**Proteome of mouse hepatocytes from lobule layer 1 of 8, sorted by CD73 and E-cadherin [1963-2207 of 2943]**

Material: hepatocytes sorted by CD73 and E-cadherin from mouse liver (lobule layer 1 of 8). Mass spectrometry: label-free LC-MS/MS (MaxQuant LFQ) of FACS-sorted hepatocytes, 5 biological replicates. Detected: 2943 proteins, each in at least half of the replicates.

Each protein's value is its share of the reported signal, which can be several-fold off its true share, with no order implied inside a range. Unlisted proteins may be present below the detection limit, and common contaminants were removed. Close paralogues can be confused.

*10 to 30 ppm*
{"gene": "1600014C10Rik", "name": "Protein C19orf12 homolog"}
{"gene": "Abcb6", "name": "ATP-binding cassette sub-family B member 6"}
{"gene": "Abcd1", "name": "ATP-binding cassette sub-family D member 1"}
{"gene": "Acad12", "name": "Acyl-Coenzyme A dehydrogenase family, member 12"}
{"gene": "Acot3", "name": "Acyl-coenzyme A thioesterase 3"}
{"gene": "Adck5", "name": "Uncharacterized aarF domain-containing protein kinase 5"}
{"gene": "Adpgk", "name": "ADP-dependent glucokinase"}
{"gene": "Afmid", "name": "Kynurenine formamidase"}
{"gene": "Agk", "name": "Acylglycerol kinase, mitochondrial"}
{"gene": "Ahnak", "name": "AHNAK nucleoprotein"}
{"gene": "Alg2", "name": "Alpha-1,3/1,6-mannosyltransferase ALG2"}
{"gene": "Apoa5", "name": "Apolipoprotein A-V"}
{"gene": "Apoh", "name": "Beta-2-glycoprotein 1"}
{"gene": "Apol9b", "name": "Apolipoprotein L 9b"}
{"gene": "Arpc5", "name": "Actin-related protein 2/3 complex subunit 5"}
{"gene": "As3mt", "name": "Arsenite methyltransferase"}
{"gene": "Aspscr1", "name": "Tether containing UBX domain for GLUT4"}
{"gene": "Atp6v1e1", "name": "V-type proton ATPase subunit E 1"}
{"gene": "Aup1", "name": "Lipid droplet-regulating VLDL assembly factor AUP1"}
{"gene": "Bet1", "name": "BET1 homolog"}
{"gene": "Blvra", "name": "Biliverdin reductase A"}
{"gene": "Ca14", "name": "Carbonic anhydrase 14"}
{"gene": "Carhsp1", "name": "Calcium-regulated heat stable protein 1"}
{"gene": "Cask", "name": "Peripheral plasma membrane protein CASK"}
{"gene": "Ccar1", "name": "Cell division cycle and apoptosis regulator protein 1"}
{"gene": "Cdc37", "name": "Hsp90 co-chaperone Cdc37"}
{"gene": "Cdipt", "name": "CDP-diacylglycerol--inositol 3-phosphatidyltransferase"}
{"gene": "Cept1", "name": "Choline/ethanolaminephosphotransferase 1"}
{"gene": "Cfb", "name": "Complement factor B"}
{"gene": "Cgnl1", "name": "Cingulin-like protein 1"}
{"gene": "Chchd10", "name": "Coiled-coil-helix-coiled-coil-helix domain containing 10"}
{"gene": "Chchd4", "name": "Mitochondrial intermembrane space import and assembly protein 40"}
{"gene": "Clcc1", "name": "Chloride channel CLIC-like protein 1"}
{"gene": "Clptm1", "name": "Putative lipid scramblase CLPTM1"}
{"gene": "Cmc1", "name": "COX assembly mitochondrial protein homolog"}
{"gene": "Cnn3", "name": "Calponin-3"}
{"gene": "Cops3", "name": "COP9 signalosome complex subunit 3"}
{"gene": "Coq5", "name": "2-methoxy-6-polyprenyl-1,4-benzoquinol methylase, mitochondrial"}
{"gene": "Csnk2b", "name": "Casein kinase II subunit beta"}
{"gene": "Cul4a", "name": "Cullin-4A"}
{"gene": "Cyp2f2", "name": "Cytochrome P450 2F2"}
{"gene": "Dcaf11", "name": "DDB1- and CUL4-associated factor 11"}
{"gene": "Derl2", "name": "Derlin-2"}
{"gene": "Dguok", "name": "Deoxyguanosine kinase, mitochondrial"}
{"gene": "Drg1", "name": "Developmentally-regulated GTP-binding protein 1"}
{"gene": "Dtx3l", "name": "E3 ubiquitin-protein ligase DTX3L"}
{"gene": "Ears2", "name": "Nondiscriminating glutamyl-tRNA synthetase EARS2, mitochondrial"}
{"gene": "Ece1", "name": "Endothelin-converting enzyme 1"}
{"gene": "Eef1e1", "name": "Eukaryotic translation elongation factor 1 epsilon-1"}
{"gene": "Elob", "name": "Elongin-B"}
{"gene": "Emc3", "name": "ER membrane protein complex subunit 3"}
{"gene": "Enoph1", "name": "Enolase-phosphatase E1"}
{"gene": "Eps8l2", "name": "Epidermal growth factor receptor kinase substrate 8-like protein 2"}
{"gene": "Ewsr1", "name": "RNA-binding protein EWS"}
{"gene": "F11r", "name": "Junctional adhesion molecule A"}
{"gene": "Fam98a", "name": "Protein FAM98A"}
{"gene": "Fhit", "name": "Bis(5'-adenosyl)-triphosphatase"}
{"gene": "Fxr1", "name": "RNA-binding protein FXR1"}
{"gene": "Gadd45gip1", "name": "Large ribosomal subunit protein mL64"}
{"gene": "Galt", "name": "Galactose-1-phosphate uridylyltransferase"}
{"gene": "Gmps", "name": "GMP synthase [glutamine-hydrolyzing]"}
{"gene": "Gnai2/Gnai1", "name": "Guanine nucleotide-binding protein G(i) subunit alpha-2"}
{"gene": "Gns", "name": "N-acetylglucosamine-6-sulfatase"}
{"gene": "Golga2", "name": "Golgin subfamily A member 2"}
{"gene": "Golga5", "name": "Golgin subfamily A member 5"}
{"gene": "Grsf1", "name": "G-rich sequence factor 1"}
{"gene": "Hax1", "name": "HCLS1-associated protein X-1"}
{"gene": "Hccs", "name": "Holocytochrome c-type synthase"}
{"gene": "Hmgn1", "name": "Non-histone chromosomal protein HMG-14"}
{"gene": "Hmox2", "name": "Heme oxygenase 2"}
{"gene": "Hnrnpll", "name": "Heterogeneous nuclear ribonucleoprotein L-like"}
{"gene": "Ifi35", "name": "Interferon-induced 35 kDa protein homolog"}
{"gene": "Ifitm3", "name": "Interferon-induced transmembrane protein 3"}
{"gene": "Ilf2", "name": "Interleukin enhancer-binding factor 2"}
{"gene": "Inf2", "name": "Inverted formin-2"}
{"gene": "Isoc2b", "name": "Isochorismatase domain-containing protein 2B"}
{"gene": "Itpr2", "name": "Inositol 1,4,5-trisphosphate-gated calcium channel ITPR2"}
{"gene": "Itsn1", "name": "Intersectin-1"}
{"gene": "Jagn1", "name": "Protein jagunal homolog 1"}
{"gene": "Kpna3", "name": "Importin subunit alpha-4"}
{"gene": "Kpna4", "name": "Importin subunit alpha-3"}
{"gene": "Lamtor3", "name": "Ragulator complex protein LAMTOR3"}
{"gene": "Lpp", "name": "Lipoma-preferred partner homolog"}
{"gene": "Lss", "name": "Lanosterol synthase"}
{"gene": "Lyn", "name": "Tyrosine-protein kinase Lyn"}
{"gene": "Mad2l1bp", "name": "MAD2L1-binding protein"}
{"gene": "Maip1", "name": "m-AAA protease-interacting protein 1, mitochondrial"}
{"gene": "Man2b2", "name": "Epididymis-specific alpha-mannosidase"}
{"gene": "Map2k1", "name": "Dual specificity mitogen-activated protein kinase kinase 1"}
{"gene": "Marchf5", "name": "E3 ubiquitin-protein ligase MARCHF5"}
{"gene": "Memo1", "name": "Protein MEMO1"}
{"gene": "Metap2", "name": "Methionine aminopeptidase 2"}
{"gene": "Mipep", "name": "Mitochondrial intermediate peptidase"}
{"gene": "Mpv17", "name": "Mitochondrial inner membrane protein Mpv17"}
{"gene": "Mrpl19", "name": "Large ribosomal subunit protein bL19m"}
{"gene": "Mrpl20", "name": "Large ribosomal subunit protein bL20m"}
{"gene": "Mrpl48", "name": "Large ribosomal subunit protein mL48"}
{"gene": "Mrpl49", "name": "Large ribosomal subunit protein mL49"}
{"gene": "Mrpl53", "name": "Large ribosomal subunit protein mL53"}
{"gene": "Mrpl58", "name": "Large ribosomal subunit protein mL62"}
{"gene": "Mrps11", "name": "Small ribosomal subunit protein uS11m"}
{"gene": "Mrps12", "name": "Small ribosomal subunit protein uS12m"}
{"gene": "Mrps17", "name": "Small ribosomal subunit protein uS17m"}
{"gene": "mt-Nd2", "name": "NADH-ubiquinone oxidoreductase chain 2"}
{"gene": "Mtatp6", "name": "ATP synthase F(0) complex subunit a"}
{"gene": "Mtfr1l", "name": "Mitochondrial fission regulator 1-like"}
{"gene": "Mycbp", "name": "c-Myc-binding protein"}
{"gene": "Nat2", "name": "Arylamine N-acetyltransferase 2"}
{"gene": "Nat8f5", "name": "Probable N-acetyltransferase family 8 member 5"}
{"gene": "Ndufa3", "name": "NADH dehydrogenase [ubiquinone] 1 alpha subcomplex subunit 3"}
{"gene": "Ndufaf4", "name": "NADH dehydrogenase [ubiquinone] 1 alpha subcomplex assembly factor 4"}
{"gene": "Ndufaf7", "name": "Protein arginine methyltransferase NDUFAF7, mitochondrial"}
{"gene": "Nop10", "name": "H/ACA ribonucleoprotein complex subunit 3"}
{"gene": "Nsun2", "name": "RNA cytosine C(5)-methyltransferase NSUN2"}
{"gene": "Nubpl", "name": "Iron-sulfur cluster transfer protein NUBPL"}
{"gene": "Nudc", "name": "Nuclear migration protein nudC"}
{"gene": "Nudt2", "name": "Bis(5'-nucleosyl)-tetraphosphatase [asymmetrical]"}
{"gene": "Nudt21", "name": "Cleavage and polyadenylation specificity factor subunit 5"}
{"gene": "Nup210", "name": "Nuclear pore membrane glycoprotein 210"}
{"gene": "Opa3", "name": "Optic atrophy 3 protein homolog"}
{"gene": "Osbpl1a", "name": "Oxysterol-binding protein-related protein 1"}
{"gene": "Osbpl8", "name": "Oxysterol-binding protein-related protein 8"}
{"gene": "Parl", "name": "Presenilin-associated rhomboid-like protein, mitochondrial"}
{"gene": "Pdcd6", "name": "Programmed cell death protein 6"}
{"gene": "Pdxdc1", "name": "Pyridoxal-dependent decarboxylase domain-containing protein 1"}
{"gene": "Pepd", "name": "Xaa-Pro dipeptidase"}
{"gene": "Pex26", "name": "Peroxisome assembly protein 26"}
{"gene": "Pgm3", "name": "Phosphoacetylglucosamine mutase"}
{"gene": "Pgp", "name": "Glycerol-3-phosphate phosphatase"}
{"gene": "Pi4ka", "name": "Phosphatidylinositol 4-kinase alpha"}
{"gene": "Plin3", "name": "Perilipin-3"}
{"gene": "Pnpla8", "name": "Calcium-independent phospholipase A2-gamma"}
{"gene": "Ppm1k", "name": "Protein phosphatase Mn(2+)-dependent 1K"}
{"gene": "Ppp2r2a/Ppp2r2d", "name": "Serine/threonine-protein phosphatase 2A 55 kDa regulatory subunit B alpha isoform"}
{"gene": "Prkaca/Prkacb", "name": "cAMP-dependent protein kinase catalytic subunit alpha"}
{"gene": "Prp4k", "name": "Serine/threonine-protein kinase PRP4 homolog"}
{"gene": "Prrc1", "name": "Protein PRRC1"}
{"gene": "Psmb9", "name": "Proteasome subunit beta type-9"}
{"gene": "QNG1", "name": "Queuosine 5'-phosphate N-glycosylase/hydrolase"}
{"gene": "Rabl3", "name": "Rab-like protein 3"}
{"gene": "Rangap1", "name": "Ran GTPase-activating protein 1"}
{"gene": "Rapgef4", "name": "Rap guanine nucleotide exchange factor 4"}
{"gene": "Rars2", "name": "Probable arginine--tRNA ligase, mitochondrial"}
{"gene": "Rbpms2", "name": "RNA-binding protein with multiple splicing 2"}
{"gene": "Rigi", "name": "Antiviral innate immune response receptor RIG-I"}
{"gene": "Rpl37", "name": "Large ribosomal subunit protein eL37"}
{"gene": "Rsl1d1", "name": "Ribosomal L1 domain-containing protein 1"}
{"gene": "Samhd1", "name": "Deoxynucleoside triphosphate triphosphohydrolase SAMHD1"}
{"gene": "Sap18", "name": "Histone deacetylase complex subunit SAP18"}
{"gene": "Sarnp", "name": "SAP domain-containing ribonucleoprotein"}
{"gene": "Scamp1", "name": "Secretory carrier-associated membrane protein 1"}
{"gene": "Scfd2", "name": "Sec1 family domain-containing protein 2"}
{"gene": "Sdhaf2", "name": "Succinate dehydrogenase assembly factor 2, mitochondrial"}
{"gene": "Sec23b", "name": "Protein transport protein Sec23B"}
{"gene": "Serhl", "name": "Serine hydrolase-like protein"}
{"gene": "Serpina1e", "name": "Alpha-1-antitrypsin 1-5"}
{"gene": "Skic8", "name": "Superkiller complex protein 8"}
{"gene": "Slc22a3", "name": "Solute carrier family 22 member 3"}
{"gene": "Slc25a23", "name": "Mitochondrial adenyl nucleotide antiporter SLC25A23"}
{"gene": "Slc2a9", "name": "Solute carrier family 2, facilitated glucose transporter member 9"}
{"gene": "Slco1a4", "name": "Solute carrier organic anion transporter family member 1A4"}
{"gene": "Smu1", "name": "WD40 repeat-containing protein SMU1"}
{"gene": "Snap47", "name": "Synaptosomal-associated protein 47"}
{"gene": "Snrnp40", "name": "U5 small nuclear ribonucleoprotein 40 kDa protein"}
{"gene": "Snrpa", "name": "U1 small nuclear ribonucleoprotein A"}
{"gene": "Snrpc", "name": "U1 small nuclear ribonucleoprotein C"}
{"gene": "Snrpf", "name": "Small nuclear ribonucleoprotein F"}
{"gene": "Srp14", "name": "Signal recognition particle 14 kDa protein"}
{"gene": "Srp9", "name": "Signal recognition particle 9 kDa protein"}
{"gene": "Srr", "name": "Serine racemase"}
{"gene": "Srsf10", "name": "Serine/arginine-rich splicing factor 10"}
{"gene": "Stat3", "name": "Signal transducer and activator of transcription 3"}
{"gene": "Stom", "name": "Stomatin"}
{"gene": "Stx4", "name": "Syntaxin-4"}
{"gene": "Supt6h", "name": "Transcription elongation factor SPT6"}
{"gene": "Surf1", "name": "Surfeit locus protein 1"}
{"gene": "Syne2", "name": "Nesprin-2"}
{"gene": "Taf15", "name": "TAF15 RNA polymerase II, TATA box binding protein (TBP)-associated factor"}
{"gene": "Timmdc1", "name": "Complex I assembly factor TIMMDC1, mitochondrial"}
{"gene": "Tmem167a", "name": "Protein kish-A"}
{"gene": "Tmem256", "name": "Transmembrane protein 256"}
{"gene": "Tmlhe", "name": "Trimethyllysine dioxygenase, mitochondrial"}
{"gene": "Tmod3", "name": "Tropomodulin-3"}
{"gene": "Tomm22", "name": "Mitochondrial import receptor subunit TOM22 homolog"}
{"gene": "Tomm7", "name": "Mitochondrial import receptor subunit TOM7 homolog"}
{"gene": "Top2b", "name": "DNA topoisomerase 2-beta"}
{"gene": "Tspan31", "name": "Tetraspanin-31"}
{"gene": "Ube2g2", "name": "Ubiquitin-conjugating enzyme E2 G2"}
{"gene": "Ube4a", "name": "Ubiquitin conjugation factor E4 A"}
{"gene": "Ubqln1", "name": "Ubiquilin-1"}
{"gene": "Ubr4", "name": "E3 ubiquitin-protein ligase UBR4"}
{"gene": "Ubxn1", "name": "UBX domain-containing protein 1"}
{"gene": "Usp9x", "name": "Ubiquitin carboxyl-terminal hydrolase 9X"}
{"gene": "Vps26a", "name": "Vacuolar protein sorting-associated protein 26A"}
{"gene": "Vtn", "name": "Vitronectin"}
{"gene": "Vwa5a", "name": "von Willebrand factor A domain-containing protein 5A"}
{"gene": "Yipf5", "name": "Protein YIPF5"}
{"gene": "Yme1l1", "name": "ATP-dependent zinc metalloprotease YME1L1"}

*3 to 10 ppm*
{"symbol": "2200002D01Rik", "protein": "RIKEN cDNA 2200002D01 gene"}
{"symbol": "Adsl", "protein": "Adenylosuccinate lyase"}
{"symbol": "Adtrp", "protein": "Androgen-dependent TFPI-regulating protein"}
{"symbol": "Akr1e2", "protein": "1,5-anhydro-D-fructose reductase"}
{"symbol": "Ang", "protein": "Angiogenin"}
{"symbol": "Anp32b", "protein": "Acidic leucine-rich nuclear phosphoprotein 32 family member B"}
{"symbol": "Atp6v0a1", "protein": "V-type proton ATPase 116 kDa subunit a 1"}
{"symbol": "Atxn2", "protein": "Ataxin-2"}
{"symbol": "Btf3", "protein": "Transcription factor BTF3"}
{"symbol": "Btf3l4", "protein": "Transcription factor BTF3 homolog 4"}
{"symbol": "Cd302", "protein": "CD302 antigen"}
{"symbol": "Chchd1", "protein": "Small ribosomal subunit protein mS37"}
{"symbol": "Dsg2", "protein": "Desmoglein-2"}
{"symbol": "Dtymk", "protein": "Thymidylate kinase"}
{"symbol": "Edf1", "protein": "Endothelial differentiation-related factor 1"}
{"symbol": "Eif4g2", "protein": "Eukaryotic translation initiation factor 4 gamma 2"}
{"symbol": "Ero1b", "protein": "ERO1-like protein beta"}
{"symbol": "Fxn", "protein": "Frataxin, mitochondrial"}
{"symbol": "Habp4", "protein": "Intracellular hyaluronan-binding protein 4"}
{"symbol": "Higd1a", "protein": "HIG1 domain family member 1A, mitochondrial"}
{"symbol": "Hip1r", "protein": "Huntingtin-interacting protein 1-related protein"}
{"symbol": "Hmgn5", "protein": "High mobility group nucleosome-binding domain-containing protein 5"}
{"symbol": "Lamtor1", "protein": "Ragulator complex protein LAMTOR1"}
{"symbol": "Mbnl1/Mbnl2", "protein": "Muscleblind-like protein 1"}
{"symbol": "Mboat7", "protein": "Membrane-bound acylglycerophosphatidylinositol O-acyltransferase MBOAT7"}
{"symbol": "Mcts1/Mcts2", "protein": "Malignant T-cell-amplified sequence 1"}
{"symbol": "Micos10", "protein": "MICOS complex subunit Mic10"}
{"symbol": "Mindy1", "protein": "Ubiquitin carboxyl-terminal hydrolase MINDY-1"}
{"symbol": "Mrps21", "protein": "Small ribosomal subunit protein bS21m"}
{"symbol": "Mtap", "protein": "S-methyl-5'-thioadenosine phosphorylase"}
{"symbol": "Nae1", "protein": "NEDD8-activating enzyme E1 regulatory subunit"}
{"symbol": "Nhp2", "protein": "H/ACA ribonucleoprotein complex subunit 2"}
{"symbol": "Numa1", "protein": "Nuclear mitotic apparatus protein 1"}
{"symbol": "Pld3", "protein": "5'-3' exonuclease PLD3"}
{"symbol": "Rab32", "protein": "Ras-related protein Rab-32"}
{"symbol": "Rcc1", "protein": "Regulator of chromosome condensation"}
{"symbol": "Rdh10", "protein": "Retinol dehydrogenase 10"}
{"symbol": "Sephs1", "protein": "Selenide, water dikinase 1"}
{"symbol": "Sf1", "protein": "Splicing factor 1"}
{"symbol": "Stat1", "protein": "Signal transducer and activator of transcription 1"}
{"symbol": "Stx18", "protein": "Syntaxin-18"}
{"symbol": "Stxbp3", "protein": "Syntaxin-binding protein 3"}
{"symbol": "Sumo2", "protein": "Small ubiquitin-related modifier 2"}
{"symbol": "Tapt1", "protein": "Transmembrane anterior posterior transformation protein 1"}
{"symbol": "Tmem254", "protein": "Transmembrane protein 254"}
{"symbol": "Trmt10c", "protein": "tRNA methyltransferase 10 homolog C"}
{"symbol": "Ythdf3", "protein": "YTH domain-containing family protein 3"}